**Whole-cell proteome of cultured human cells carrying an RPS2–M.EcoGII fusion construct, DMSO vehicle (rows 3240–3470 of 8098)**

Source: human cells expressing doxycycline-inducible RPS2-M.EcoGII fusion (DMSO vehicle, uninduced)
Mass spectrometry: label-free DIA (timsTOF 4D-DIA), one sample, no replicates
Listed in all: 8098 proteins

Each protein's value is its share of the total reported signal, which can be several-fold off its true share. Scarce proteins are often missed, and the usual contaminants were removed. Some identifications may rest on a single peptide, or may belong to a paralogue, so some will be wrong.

| Rank | Gene | Protein name | Amount (ppm) |
| --- | --- | --- | --- |
| 3240 | TARBP2 | RISC-loading complex subunit TARBP2 | 43 |
| 3241 | DGCR8 | Microprocessor complex subunit DGCR8 | 43 |
| 3242 | LRRFIP2 | Leucine-rich repeat flightless-interacting protein 2 | 43 |
| 3243 | MCM10 | Protein MCM10 homolog | 43 |
| 3244 | ATP6V0A2 | V-type proton ATPase 116 kDa subunit a 2 | 43 |
| 3245 | PAF1 | RNA polymerase II-associated factor 1 homolog | 43 |
| 3246 | ZNF579 | Zinc finger protein 579 | 43 |
| 3247 | HOXB9 | Homeobox protein Hox-B9 | 43 |
| 3248 | VPS52 | Vacuolar protein sorting-associated protein 52 homolog | 43 |
| 3249 | DNAJC19 | Mitochondrial import inner membrane translocase subunit TIM14 | 43 |
| 3250 | TAF2 | Transcription initiation factor TFIID subunit 2 | 43 |
| 3251 | COG5 | Conserved oligomeric Golgi complex subunit 5 | 43 |
| 3252 | ZBTB2 | Zinc finger and BTB domain-containing protein 2 | 43 |
| 3253 | TSC2 | Tuberin | 43 |
| 3254 | MCRIP1 | Mapk-regulated corepressor-interacting protein 1 | 43 |
| 3255 | MPP1 | 55 kDa erythrocyte membrane protein | 43 |
| 3256 | LAPTM4B | Lysosomal-associated transmembrane protein 4B | 43 |
| 3257 | GCLM | Glutamate--cysteine ligase regulatory subunit | 43 |
| 3258 | SERPINB1 | Leukocyte elastase inhibitor | 43 |
| 3259 | NDUFB3 | NADH dehydrogenase [ubiquinone] 1 beta subcomplex subunit 3 | 43 |
| 3260 | SERF2 | Small EDRK-rich factor 2 | 43 |
| 3261 | MAP3K7 | Mitogen-activated protein kinase kinase kinase 7 | 43 |
| 3262 | BAZ2A | Bromodomain adjacent to zinc finger domain protein 2A | 43 |
| 3263 | NDUFA11 | NADH dehydrogenase [ubiquinone] 1 alpha subcomplex subunit 11 | 43 |
| 3264 | MRPL48 | Large ribosomal subunit protein mL48 | 43 |
| 3265 | CWC15 | Spliceosome-associated protein CWC15 homolog | 43 |
| 3266 | INTS9 | Integrator complex subunit 9 | 43 |
| 3267 | USP36 | Ubiquitin carboxyl-terminal hydrolase 36 | 43 |
| 3268 | COTL1 | Coactosin-like protein | 43 |
| 3269 | TMEM106B | Transmembrane protein 106B | 43 |
| 3270 | INTS10 | Integrator complex subunit 10 | 43 |
| 3271 | SLC12A4 | Solute carrier family 12 member 4 | 43 |
| 3272 | RACGAP1 | Rac GTPase-activating protein 1 | 43 |
| 3273 | CBL | E3 ubiquitin-protein ligase CBL | 43 |
| 3274 | BTN2A2/BTN2A1 | Butyrophilin subfamily 2 member A2 | 43 |
| 3275 | TIMP1 | Metalloproteinase inhibitor 1 | 43 |
| 3276 | CWC22 | Pre-mRNA-splicing factor CWC22 homolog | 42 |
| 3277 | INTS2 | Integrator complex subunit 2 | 42 |
| 3278 | GTF2A2 | Transcription initiation factor IIA subunit 2 | 42 |
| 3279 | CHMP6 | Charged multivesicular body protein 6 | 42 |
| 3280 | MBOAT7 | Membrane-bound acylglycerophosphatidylinositol O-acyltransferase MBOAT7 | 42 |
| 3281 | MRPL18 | Large ribosomal subunit protein uL18m | 42 |
| 3282 | VPS33B | Vacuolar protein sorting-associated protein 33B | 42 |
| 3283 | ISCU | Iron-sulfur cluster assembly enzyme ISCU | 42 |
| 3284 | ELMOD2 | ELMO domain-containing protein 2 | 42 |
| 3285 | PPOX | Protoporphyrinogen oxidase | 42 |
| 3286 | RPS6KB1/RPS6KB2 | Ribosomal protein S6 kinase beta-1 | 42 |
| 3287 | POLE | DNA polymerase epsilon catalytic subunit A | 42 |
| 3288 | PARS2 | Probable proline--tRNA ligase, mitochondrial | 42 |
| 3289 | COMT | Catechol O-methyltransferase | 42 |
| 3290 | CLCC1 | Chloride channel CLIC-like protein 1 | 42 |
| 3291 | BUD31 | Protein BUD31 homolog | 42 |
| 3292 | UQCC3 | Ubiquinol-cytochrome-c reductase complex assembly factor 3 | 42 |
| 3293 | NDC80 | Kinetochore protein NDC80 homolog | 42 |
| 3294 | XRCC4 | DNA repair protein XRCC4 | 42 |
| 3295 | INTS7 | Integrator complex subunit 7 | 42 |
| 3296 | UQCRQ | Cytochrome b-c1 complex subunit 8 | 42 |
| 3297 | RIOK3 | Serine/threonine-protein kinase RIO3 | 42 |
| 3298 | SMIM20 | Small integral membrane protein 20 | 42 |
| 3299 | SPIRE1 | Protein spire homolog 1 | 42 |
| 3300 | NDUFAF1 | Complex I intermediate-associated protein 30, mitochondrial | 42 |
| 3301 | PECR | Peroxisomal trans-2-enoyl-CoA reductase | 42 |
| 3302 | DENND4A | C-myc promoter-binding protein | 42 |
| 3303 | TBC1D9B | TBC1 domain family member 9B | 42 |
| 3304 | FNDC3A | Fibronectin type-III domain-containing protein 3A | 42 |
| 3305 | PIK3R4 | Phosphoinositide 3-kinase regulatory subunit 4 | 42 |
| 3306 | SNTB2 | Beta-2-syntrophin | 42 |
| 3307 | TBL1Y/TBL1X/TBL1XR1 | F-box-like/WD repeat-containing protein TBL1Y | 42 |
| 3308 | NFATC2IP | NFATC2-interacting protein | 42 |
| 3309 | PLEKHA8 | Pleckstrin homology domain-containing family A member 8 | 42 |
| 3310 | NEDD4L | E3 ubiquitin-protein ligase NEDD4-like | 42 |
| 3311 | RBMS1 | RNA-binding motif, single-stranded-interacting protein 1 | 42 |
| 3312 | NDUFA4 | Cytochrome c oxidase subunit NDUFA4 | 42 |
| 3313 | TFB2M | Dimethyladenosine transferase 2, mitochondrial | 42 |
| 3314 | JUN | Transcription factor Jun | 42 |
| 3315 | UQCC2 | Ubiquinol-cytochrome c reductase complex assembly factor 2 | 42 |
| 3316 | XIAP | E3 ubiquitin-protein ligase XIAP | 42 |
| 3317 | WDR7 | WD repeat-containing protein 7 | 42 |
| 3318 | KCTD15 | BTB/POZ domain-containing protein KCTD15 | 42 |
| 3319 | HOMER1 | Homer protein homolog 1 | 42 |
| 3320 | USP13 | Ubiquitin carboxyl-terminal hydrolase 13 | 42 |
| 3321 | LSR | Lipolysis-stimulated lipoprotein receptor | 42 |
| 3322 | LYPLA1 | Acyl-protein thioesterase 1 | 41 |
| 3323 | RAB12 | Ras-related protein Rab-12 | 41 |
| 3324 | PRCP | Lysosomal Pro-X carboxypeptidase | 41 |
| 3325 | NSD3 | Histone-lysine N-methyltransferase NSD3 | 41 |
| 3326 | ZFAND5 | AN1-type zinc finger protein 5 | 41 |
| 3327 | LYRM7 | Complex III assembly factor LYRM7 | 41 |
| 3328 | MPC2 | Mitochondrial pyruvate carrier 2 | 41 |
| 3329 | TMEM223 | Transmembrane protein 223 | 41 |
| 3330 | L2HGDH | L-2-hydroxyglutarate dehydrogenase, mitochondrial | 41 |
| 3331 | STX8 | Syntaxin-8 | 41 |
| 3332 | HSF1 | Heat shock factor protein 1 | 41 |
| 3333 | SIRT1 | NAD-dependent protein deacetylase sirtuin-1 | 41 |
| 3334 | GNAQ | Guanine nucleotide-binding protein G(q) subunit alpha | 41 |
| 3335 | ACTR6 | Actin-related protein 6 | 41 |
| 3336 | STRN3 | Striatin-3 | 41 |
| 3337 | MPP2 | MAGUK p55 subfamily member 2 | 41 |
| 3338 | MRPL4 | Large ribosomal subunit protein uL4m | 41 |
| 3339 | PAM16 | Mitochondrial import inner membrane translocase subunit TIM16 | 41 |
| 3340 | SESN3/SESN2 | Sestrin-3 | 41 |
| 3341 | PEX13 | Peroxisomal membrane protein PEX13 | 41 |
| 3342 | STAU2 | Double-stranded RNA-binding protein Staufen homolog 2 | 41 |
| 3343 | CTTNBP2NL | CTTNBP2 N-terminal-like protein | 41 |
| 3344 | TUSC2 | Tumor suppressor candidate 2 | 41 |
| 3345 | CHML | Rab proteins geranylgeranyltransferase component A 2 | 41 |
| 3346 | NDUFA12 | NADH dehydrogenase [ubiquinone] 1 alpha subcomplex subunit 12 | 41 |
| 3347 | SENP1 | Sentrin-specific protease 1 | 41 |
| 3348 | RABGAP1 | Rab GTPase-activating protein 1 | 41 |
| 3349 | PYM1 | Partner of Y14 and mago | 41 |
| 3350 | WASL | Actin nucleation-promoting factor WASL | 41 |
| 3351 | GORASP2 | Golgi reassembly-stacking protein 2 | 41 |
| 3352 | MTX2 | Metaxin-2 | 41 |
| 3353 | NKAP | NF-kappa-B-activating protein | 41 |
| 3354 | DBT | Lipoamide acyltransferase component of branched-chain alpha-keto acid dehydrogenase complex, mitochondrial | 41 |
| 3355 | CTAGE1/MIA2 | cTAGE family member 2 | 41 |
| 3356 | PRIM1 | DNA primase small subunit | 41 |
| 3357 | MON2 | Protein MON2 homolog | 41 |
| 3358 | PPIL2 | RING-type E3 ubiquitin-protein ligase PPIL2 | 41 |
| 3359 | PHKG2 | Phosphorylase b kinase gamma catalytic chain, liver/testis isoform | 41 |
| 3360 | SORT1 | Sortilin | 41 |
| 3361 | TP53BP2 | Apoptosis-stimulating of p53 protein 2 | 40 |
| 3362 | HECTD3 | E3 ubiquitin-protein ligase HECTD3 | 40 |
| 3363 | GSTZ1 | Maleylacetoacetate isomerase | 40 |
| 3364 | FUCA2 | Plasma alpha-L-fucosidase | 40 |
| 3365 | EHMT2 | Histone-lysine N-methyltransferase EHMT2 | 40 |
| 3366 | POP4 | Ribonuclease P protein subunit p29 | 40 |
| 3367 | ELMO2 | Engulfment and cell motility protein 2 | 40 |
| 3368 | DMAP1 | DNA methyltransferase 1-associated protein 1 | 40 |
| 3369 | AKAP9 | A-kinase anchor protein 9 | 40 |
| 3370 | MED30 | Mediator of RNA polymerase II transcription subunit 30 | 40 |
| 3371 | OSTC | Oligosaccharyltransferase complex subunit OSTC | 40 |
| 3372 | ACADS | Short-chain specific acyl-CoA dehydrogenase, mitochondrial | 40 |
| 3373 | ALKBH4 | Alpha-ketoglutarate-dependent dioxygenase alkB homolog 4 | 40 |
| 3374 | COIL | Coilin | 40 |
| 3375 | QSER1 | Glutamine and serine-rich protein 1 | 40 |
| 3376 | ATL2 | Atlastin-2 | 40 |
| 3377 | USF1 | Upstream stimulatory factor 1 | 40 |
| 3378 | UBE4B | Ubiquitin conjugation factor E4 B | 40 |
| 3379 | SLIT2 | Slit homolog 2 protein | 40 |
| 3380 | SRPRA | Signal recognition particle receptor subunit alpha | 40 |
| 3381 | HSPA13 | Heat shock 70 kDa protein 13 | 40 |
| 3382 | MCM3AP | Germinal-center associated nuclear protein | 40 |
| 3383 | HDAC6 | Protein deacetylase HDAC6 | 40 |
| 3384 | RPP14 | Ribonuclease P protein subunit p14 | 40 |
| 3385 | PFDN5 | Prefoldin subunit 5 | 40 |
| 3386 | LHPP | Phospholysine phosphohistidine inorganic pyrophosphate phosphatase | 40 |
| 3387 | BABAM2 | BRISC and BRCA1-A complex member 2 | 40 |
| 3388 | METTL5 | rRNA N(6)-adenosine-methyltransferase METTL5 | 40 |
| 3389 | PHF10 | PHD finger protein 10 | 40 |
| 3390 | HAUS5 | HAUS augmin-like complex subunit 5 | 40 |
| 3391 | AIDA | Axin interactor, dorsalization-associated protein | 40 |
| 3392 | SV2A | Synaptic vesicle glycoprotein 2A | 40 |
| 3393 | BAK1 | Bcl-2 homologous antagonist/killer | 40 |
| 3394 | FAM117B | Protein FAM117B | 40 |
| 3395 | SNX4 | Sorting nexin-4 | 40 |
| 3396 | ZNF768 | Zinc finger protein 768 | 40 |
| 3397 | ATAD5 | ATPase family AAA domain-containing protein 5 | 40 |
| 3398 | EXOC6B | Exocyst complex component 6B | 40 |
| 3399 | MGAT2 | Alpha-1,6-mannosyl-glycoprotein 2-beta-N-acetylglucosaminyltransferase | 40 |
| 3400 | HOXA5 | Homeobox protein Hox-A5 | 40 |
| 3401 | RBBP6 | E3 ubiquitin-protein ligase RBBP6 | 40 |
| 3402 | PBDC1 | Protein PBDC1 | 40 |
| 3403 | TAF12 | Transcription initiation factor TFIID subunit 12 | 40 |
| 3404 | SIVA1 | Apoptosis regulatory protein Siva | 40 |
| 3405 | ABHD12 | Lysophosphatidylserine lipase ABHD12 | 40 |
| 3406 | NUDT9 | ADP-ribose pyrophosphatase, mitochondrial | 40 |
| 3407 | PALD1 | Paladin | 40 |
| 3408 | SHKBP1/KCTD3 | SH3KBP1-binding protein 1 | 39 |
| 3409 | ACSL1/ACSL5 | Long-chain-fatty-acid--CoA ligase 1 | 39 |
| 3410 | RFK | Riboflavin kinase | 39 |
| 3411 | S100A11 | Protein S100-A11 | 39 |
| 3412 | METTL16 | RNA N(6)-adenosine-methyltransferase METTL16 | 39 |
| 3413 | UCHL3 | Ubiquitin carboxyl-terminal hydrolase isozyme L3 | 39 |
| 3414 | CETN2 | Centrin-2 | 39 |
| 3415 | MIS18A | Protein Mis18-alpha | 39 |
| 3416 | TACC1 | Transforming acidic coiled-coil-containing protein 1 | 39 |
| 3417 | TIMM22 | Mitochondrial import inner membrane translocase subunit Tim22 | 39 |
| 3418 | CKAP2 | Cytoskeleton-associated protein 2 | 39 |
| 3419 | MRPL40 | Large ribosomal subunit protein mL40 | 39 |
| 3420 | DNAJB12 | DnaJ homolog subfamily B member 12 | 39 |
| 3421 | ERLIN1 | Erlin-1 | 39 |
| 3422 | STK38 | Serine/threonine-protein kinase 38 | 39 |
| 3423 | NUDT12 | NAD-capped RNA hydrolase NUDT12 | 39 |
| 3424 | CDKN2AIP | CDKN2A-interacting protein | 39 |
| 3425 | RASSF7 | Ras association domain-containing protein 7 | 39 |
| 3426 | ANAPC4 | Anaphase-promoting complex subunit 4 | 39 |
| 3427 | BPTF | Nucleosome-remodeling factor subunit BPTF | 39 |
| 3428 | ZC3H8 | Zinc finger CCCH domain-containing protein 8 | 39 |
| 3429 | MRPL16 | Large ribosomal subunit protein uL16m | 39 |
| 3430 | HMG20A | High mobility group protein 20A | 39 |
| 3431 | EI24 | Etoposide-induced protein 2.4 homolog | 39 |
| 3432 | RNGTT | mRNA-capping enzyme | 39 |
| 3433 | PCID2 | PCI domain-containing protein 2 | 39 |
| 3434 | COX15 | Heme A synthase COX15 | 39 |
| 3435 | MFSD1 | Lysosomal dipeptide transporter MFSD1 | 39 |
| 3436 | IFIT5 | Interferon-induced protein with tetratricopeptide repeats 5 | 39 |
| 3437 | WDR76 | WD repeat-containing protein 76 | 39 |
| 3438 | GCC2 | GRIP and coiled-coil domain-containing protein 2 | 39 |
| 3439 | ALDH5A1 | Succinate-semialdehyde dehydrogenase, mitochondrial | 39 |
| 3440 | MANEA | Glycoprotein endo-alpha-1,2-mannosidase | 39 |
| 3441 | DYNLT1 | Dynein light chain Tctex-type 1 | 39 |
| 3442 | NUDT4B/NUDT4 | Diphosphoinositol polyphosphate phosphohydrolase NUDT4B | 39 |
| 3443 | DCAF6 | DDB1- and CUL4-associated factor 6 | 39 |
| 3444 | KLC2 | Kinesin light chain 2 | 39 |
| 3445 | ASS1 | Argininosuccinate synthase | 39 |
| 3446 | SGPL1 | Sphingosine-1-phosphate lyase 1 | 39 |
| 3447 | CPNE5/CPNE8 | Copine-5 | 39 |
| 3448 | TRIP11 | Thyroid receptor-interacting protein 11 | 39 |
| 3449 | ZNF195 | Zinc finger protein 195 | 39 |
| 3450 | KNOP1 | Lysine-rich nucleolar protein 1 | 39 |
| 3451 | PRXL2A | Peroxiredoxin-like 2A | 39 |
| 3452 | MACROD1 | ADP-ribose glycohydrolase MACROD1 | 39 |
| 3453 | SPG7 | Mitochondrial inner membrane m-AAA protease component paraplegin | 39 |
| 3454 | BTRC/FBXW11 | F-box/WD repeat-containing protein 1A | 39 |
| 3455 | CD59 | CD59 glycoprotein | 39 |
| 3456 | MSMO1 | Methylsterol monooxygenase 1 | 39 |
| 3457 | PHF2 | Lysine-specific demethylase PHF2 | 39 |
| 3458 | NOA1 | Nitric oxide-associated protein 1 | 39 |
| 3459 | VPS53 | Vacuolar protein sorting-associated protein 53 homolog | 39 |
| 3460 | ATP11C | Phospholipid-transporting ATPase IG | 39 |
| 3461 | VPS72 | Vacuolar protein sorting-associated protein 72 homolog | 39 |
| 3462 | DSN1 | Kinetochore-associated protein DSN1 homolog | 39 |
| 3463 | ATP2C1 | Calcium-transporting ATPase type 2C member 1 | 39 |
| 3464 | H1-0 | Histone H1.0 | 39 |
| 3465 | GPR89B/GPR89A | Golgi pH regulator B | 39 |
| 3466 | VARS2 | Valine--tRNA ligase, mitochondrial | 39 |
| 3467 | SPC25 | Kinetochore protein Spc25 | 39 |
| 3468 | GTSE1 | G2 and S phase-expressed protein 1 | 39 |
| 3469 | WDCP | WD repeat and coiled-coil-containing protein | 39 |
| 3470 | MOCS3 | Adenylyltransferase and sulfurtransferase MOCS3 | 39 |